## Danio rerio dnttip2 (Deoxynucleotidyltransferase terminal-interacting protein 2)

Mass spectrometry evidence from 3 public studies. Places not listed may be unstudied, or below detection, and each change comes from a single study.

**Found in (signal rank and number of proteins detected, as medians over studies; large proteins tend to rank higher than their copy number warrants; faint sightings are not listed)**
  liver | rank 2200 of 5200 (1 study)
  larval trunk | rank 3300 of 5700 (1 study)
  PAC2 cells | rank 4100 of 6400 (1 study)

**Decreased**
  day 28 (late stationary phase) vs day 4 (early exponential phase), in zebrafish PAC2 embryonic cell line cultured cells: 1.7× (n=3)
  day 18 (early stationary phase) vs day 7 (mid-exponential phase), in zebrafish PAC2 embryonic cell line cultured cells: 1.8× (n=3)